== rpl-17, Large ribosomal subunit protein uL22 in Neurospora crassa ==

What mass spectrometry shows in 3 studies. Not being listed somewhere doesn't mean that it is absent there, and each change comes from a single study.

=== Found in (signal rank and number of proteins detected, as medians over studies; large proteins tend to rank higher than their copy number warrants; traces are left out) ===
cultured cells	no. 220 of 3200 (2 studies, 78 to 370)
mycelium	no. 600 of 3600 (1 study)
conidia	no. 610 of 3600 (1 study)